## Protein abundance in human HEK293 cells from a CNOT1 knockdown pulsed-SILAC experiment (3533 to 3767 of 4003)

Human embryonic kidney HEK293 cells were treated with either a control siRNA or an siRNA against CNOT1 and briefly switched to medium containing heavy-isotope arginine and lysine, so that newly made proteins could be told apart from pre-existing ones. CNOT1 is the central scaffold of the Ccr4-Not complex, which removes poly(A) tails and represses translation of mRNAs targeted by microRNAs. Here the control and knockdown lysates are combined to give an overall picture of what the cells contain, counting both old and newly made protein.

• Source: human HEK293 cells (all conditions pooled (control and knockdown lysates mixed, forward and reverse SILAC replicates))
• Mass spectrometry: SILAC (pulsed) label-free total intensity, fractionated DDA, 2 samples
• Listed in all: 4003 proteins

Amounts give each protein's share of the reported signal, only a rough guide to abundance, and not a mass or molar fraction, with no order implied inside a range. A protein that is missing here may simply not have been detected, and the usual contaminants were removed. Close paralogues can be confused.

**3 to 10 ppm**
gene_name	description
AAK1	AP2-associated protein kinase 1
ACBD6	Acyl-CoA-binding domain-containing protein 6
ACOT13	Acyl-coenzyme A thioesterase 13
ACTR8	Actin-related protein 8
ADGRL2	Adhesion G protein-coupled receptor L2
AGTPBP1	Cytosolic carboxypeptidase 1
ALDH4A1	Delta-1-pyrroline-5-carboxylate dehydrogenase, mitochondrial
APBB1	Amyloid beta precursor protein binding family B member 1
APOO	MICOS complex subunit MIC26
ARF5	ADP-ribosylation factor 5
ARHGAP29	Rho GTPase-activating protein 29
ARHGEF18	Rho guanine nucleotide exchange factor 18
ARID3B	AT-rich interactive domain-containing protein 3B
ASNS	Asparagine synthetase [glutamine-hydrolyzing]
ASXL2	Putative Polycomb group protein ASXL2
ATF2	Cyclic AMP-dependent transcription factor ATF-2
ATG13	Autophagy-related protein 13
ATG2A	Autophagy-related protein 2 homolog A
ATP7A	Copper-transporting ATPase 1
AURKAIP1	Small ribosomal subunit protein mS38
BCL9	B-cell CLL/lymphoma 9 protein
BIN1	Myc box-dependent-interacting protein 1
BLOC1S3	Biogenesis of lysosome-related organelles complex 1 subunit 3
BLVRB	Flavin reductase (NADPH)
BMP2K	BMP-2-inducible protein kinase
BMS1	Ribosome biogenesis protein BMS1 homolog
BRD9	Bromodomain-containing protein 9
C14orf119	Uncharacterized protein C14orf119
C5orf22	UPF0489 protein C5orf22
C6orf47	Uncharacterized protein C6orf47
CC2D1B	Coiled-coil and C2 domain-containing protein 1B
CCP110	Centriolar coiled-coil protein of 110 kDa
CDC23	Cell division cycle protein 23 homolog
CDC25C	M-phase inducer phosphatase 3
CDK5RAP2	CDK5 regulatory subunit-associated protein 2
CDYL	Chromodomain Y-like protein
CENPK	Centromere protein K
CEP131	Centrosomal protein of 131 kDa
CIC	Protein capicua homolog
CMC2	COX assembly mitochondrial protein 2 homolog
CNNM4	Metal transporter CNNM4
CNPY3	Protein canopy homolog 3
COG8	Conserved oligomeric Golgi complex subunit 8
COMMD7	COMM domain-containing protein 7
COMMD8	COMM domain-containing protein 8
COPS8	COP9 signalosome complex subunit 8
COQ6	Ubiquinone biosynthesis monooxygenase COQ6, mitochondrial
COQ8A	Atypical kinase COQ8A, mitochondrial
CTSC	Dipeptidyl peptidase 1
CUL5	Cullin-5
CUTA	Protein CutA
CWC25	Pre-mRNA-splicing factor CWC25 homolog
DCAF5	DDB1- and CUL4-associated factor 5
DCTN5	Dynactin subunit 5
DDX28	Probable ATP-dependent RNA helicase DDX28
DDX47	Probable ATP-dependent RNA helicase DDX47
DDX56	Probable ATP-dependent RNA helicase DDX56
DENND4A	C-myc promoter-binding protein
DNAAF10	Dynein axonemal assembly factor 10
DNAJC1	DnaJ homolog subfamily C member 1
DNAJC10	DnaJ homolog subfamily C member 10
DNM1L	Dynamin-1-like protein
DOK1	Docking protein 1
DOT1L	Histone-lysine N-methyltransferase, H3 lysine-79 specific
DPYSL2	Dihydropyrimidinase-related protein 2
EFNB2	Ephrin-B2
EHMT1	Histone-lysine N-methyltransferase EHMT1
EHMT2	Histone-lysine N-methyltransferase EHMT2
ESYT2	Extended synaptotagmin-2
ETNK1	Ethanolamine kinase 1
FAM193A	Protein FAM193A
FBXL19	F-box/LRR-repeat protein 19
FLAD1	FAD synthase
FNBP1	Formin-binding protein 1
GARRE1	Granule associated Rac and RHOG effector protein 1
GDE1	Glycerophosphodiester phosphodiesterase 1
GDPD1	Lysophospholipase D GDPD1
GIGYF1	GRB10-interacting GYF protein 1
GIT1	ARF GTPase-activating protein GIT1
GNPAT	Dihydroxyacetone phosphate acyltransferase
GNPNAT1	Glucosamine 6-phosphate N-acetyltransferase
GOLGA3	Golgin subfamily A member 3
GOLGA7	Golgin subfamily A member 7
GOLPH3L	Golgi phosphoprotein 3-like
GPBP1L1	Vasculin-like protein 1
GRIPAP1	GRIP1-associated protein 1
GSTM3	Glutathione S-transferase Mu 3
GTF2E1	General transcription factor IIE subunit 1
GTF3C3	General transcription factor 3C polypeptide 3
GTPBP1	GTP-binding protein 1
HDGFL3	Hepatoma-derived growth factor-related protein 3
HDHD3	Haloacid dehalogenase-like hydrolase domain-containing protein 3
HIC2	Hypermethylated in cancer 2 protein
HLTF	Helicase-like transcription factor
HNRNPU	Heterogeneous nuclear ribonucleoprotein U
IFT27	Intraflagellar transport protein 27 homolog
IPO13	Importin-13
JAM3	Junctional adhesion molecule C
KIAA1191	Putative monooxygenase p33MONOX
KIF1B	Kinesin-like protein KIF1B
KIF5C	Kinesin heavy chain isoform 5C
KLC4	Kinesin light chain 4
KRAS	GTPase KRas
LAMB4	Laminin subunit beta-4
LHPP	Phospholysine phosphohistidine inorganic pyrophosphate phosphatase
LIG4	DNA ligase 4
LIN9	Protein lin-9 homolog
LMF2	Lipase maturation factor 2
LPP	Lipoma-preferred partner
MAN1A2	Mannosyl-oligosaccharide 1,2-alpha-mannosidase IB
MAP4K3	Mitogen-activated protein kinase kinase kinase kinase 3
MARK1	Serine/threonine-protein kinase MARK1
MARS2	Methionine--tRNA ligase, mitochondrial
MCUR1	Mitochondrial calcium uniporter regulator 1
ME2	NAD-dependent malic enzyme, mitochondrial
MED31	Mediator of RNA polymerase II transcription subunit 31
METTL26	Methyltransferase-like 26
MIPEP	Mitochondrial intermediate peptidase
MMS19	MMS19 nucleotide excision repair protein homolog
MND1	Meiotic nuclear division protein 1 homolog
MRTFA	Myocardin-related transcription factor A
MSRB3	Methionine-R-sulfoxide reductase B3
MTARC1	Mitochondrial amidoxime-reducing component 1
MTFR1L	Mitochondrial fission regulator 1-like
MVD	Diphosphomevalonate decarboxylase
MYL1/MYL3	Myosin light chain 1/3, skeletal muscle isoform
NAGPA	N-acetylglucosamine-1-phosphodiester alpha-N-acetylglucosaminidase
NDUFA9	NADH dehydrogenase [ubiquinone] 1 alpha subcomplex subunit 9, mitochondrial
NDUFS7	NADH dehydrogenase [ubiquinone] iron-sulfur protein 7, mitochondrial
NFAT5	Nuclear factor of activated T-cells 5
NKTR	NK-tumor recognition protein
NME6	Nucleoside diphosphate kinase 6
NRBF2	Nuclear receptor-binding factor 2
NRGN	Neurogranin
ORC3	Origin recognition complex subunit 3
OS9	Protein OS-9
PAFAH1B1	Platelet-activating factor acetylhydrolase IB subunit beta
PAXBP1	PAX3- and PAX7-binding protein 1
PCDH7	Protocadherin-7
PER1	Period circadian protein homolog 1
PEX11B	Peroxisomal membrane protein 11B
PHF10	PHD finger protein 10
PHF12	PHD finger protein 12
PKN1	Serine/threonine-protein kinase N1
PLA2G4A	Cytosolic phospholipase A2
PLAA	Phospholipase A-2-activating protein
PMVK	Phosphomevalonate kinase
POLR1B	DNA-directed RNA polymerase I subunit RPA2
PPFIBP1	Liprin-beta-1
PPP1R12C	Protein phosphatase 1 regulatory subunit 12C
PPP1R9B	Neurabin-2
PPRC1	Peroxisome proliferator-activated receptor gamma coactivator-related protein 1
PPWD1	Peptidylprolyl isomerase domain and WD repeat-containing protein 1
PREB	Guanine nucleotide-exchange factor SEC12
PTPN2	Tyrosine-protein phosphatase non-receptor type 2
PUM2	Pumilio homolog 2
PURA	Transcriptional activator protein Pur-alpha
PYCR1	Pyrroline-5-carboxylate reductase 1, mitochondrial
QRSL1	Glutamyl-tRNA(Gln) amidotransferase subunit A, mitochondrial
QTRT2	Queuine tRNA-ribosyltransferase accessory subunit 2
R3HDM1	R3H domain-containing protein 1
RABGAP1L	Rab GTPase-activating protein 1-like
RAI1	Retinoic acid-induced protein 1
RAPH1	Ras-associated and pleckstrin homology domains-containing protein 1
RB1	Retinoblastoma-associated protein
RB1CC1	RB1-inducible coiled-coil protein 1
RCHY1	RING finger and CHY zinc finger domain-containing protein 1
RDH13	Retinol dehydrogenase 13
REEP3	Receptor expression-enhancing protein 3
REEP6	Receptor expression-enhancing protein 6
RELCH	RAB11-binding protein RELCH
RERE	Arginine-glutamic acid dipeptide repeats protein
RIDA	2-iminobutanoate/2-iminopropanoate deaminase
RNF7	RING-box protein 2
ROCK1	Rho-associated protein kinase 1
ROMO1	Reactive oxygen species modulator 1
RPAP1	RNA polymerase II-associated protein 1
RPL3L	Ribosomal protein uL3-like
RREB1	Ras-responsive element-binding protein 1
RXRB/RXRA/RXRG	Retinoic acid receptor RXR-beta
S100A13	Protein S100-A13
SAMHD1	Deoxynucleoside triphosphate triphosphohydrolase SAMHD1
SCARB2	Lysosome membrane protein 2
SCRN3	Secernin-3
SET	Protein SET
SH3RF1/SH3RF2	E3 ubiquitin-protein ligase SH3RF1
SHB	SH2 domain-containing adapter protein B
SHMT1	Serine hydroxymethyltransferase, cytosolic
SLC5A3	Sodium/myo-inositol cotransporter
SLC6A15	Sodium-dependent neutral amino acid transporter B(0)AT2
SLC7A1	High affinity cationic amino acid transporter 1
SMCR8	Guanine nucleotide exchange protein SMCR8
SNAPC4	snRNA-activating protein complex subunit 4
SNIP1	Smad nuclear-interacting protein 1
SNX17	Sorting nexin-17
SOX5	Transcription factor SOX-5
SPTLC2	Serine palmitoyltransferase 2
STIM1	Stromal interaction molecule 1
SYPL1	Synaptophysin-like protein 1
TAF9	Transcription initiation factor TFIID subunit 9
TAOK1	Serine/threonine-protein kinase TAO1
TAOK2	Serine/threonine-protein kinase TAO2
TBK1	Serine/threonine-protein kinase TBK1
TBL3	Transducin beta-like protein 3
TCF20	Transcription factor 20
TCHP	Trichoplein keratin filament-binding protein
TERF2	Telomeric repeat-binding factor 2
TEX264	Testis-expressed protein 264
THBS1	Thrombospondin-1
TLE4	Transducin-like enhancer protein 4
TLN2	Talin-2
TMED5	Transmembrane emp24 domain-containing protein 5
TMEM106B	Transmembrane protein 106B
TMEM131L	Transmembrane protein 131-like
TMEM192	Transmembrane protein 192
TMOD1/TMOD4	Tropomodulin-1
TMTC3	Protein O-mannosyl-transferase TMTC3
TNPO3	Transportin-3
TNRC6C	Trinucleotide repeat-containing gene 6C protein
TRIO	Triple functional domain protein
TRIP4	Activating signal cointegrator 1
TROAP	Tastin
TUT1	Speckle targeted PIP5K1A-regulated poly(A) polymerase
USP28	Ubiquitin carboxyl-terminal hydrolase 28
UTP20	Small subunit processome component 20 homolog
VEZF1	Vascular endothelial zinc finger 1
VMA12	Vacuolar ATPase assembly protein VMA12
WDR12	Ribosome biogenesis protein WDR12
WRN	Bifunctional 3'-5' exonuclease/ATP-dependent helicase WRN
YAF2	YY1-associated factor 2
YIF1A	Protein YIF1A
ZBED1	E3 SUMO-protein ligase ZBED1
ZFP37	Zinc finger protein 37 homolog
ZNF286B	Putative zinc finger protein 286B
ZNF576	Zinc finger protein 576